**Uncharacterized protein (VWA5A), Bos taurus [F1N0E6]**

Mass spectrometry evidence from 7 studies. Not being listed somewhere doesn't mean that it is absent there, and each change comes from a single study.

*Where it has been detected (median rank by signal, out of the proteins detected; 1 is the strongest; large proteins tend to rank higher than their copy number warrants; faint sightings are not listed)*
- arcuate nucleus  no. 300 of 4300 (1 study)
- kidney  no. 690 of 5200 (1 study)
- granulosa cells  no. 670 of 4100 (1 study)
- anterior pituitary  no. 740 of 3800 (1 study)
- myoblasts  no. 1600 of 4800 (1 study)
- cumulus cells  no. 1300 of 2100 (1 study)
- testis  no. 2800 of 4400 (1 study)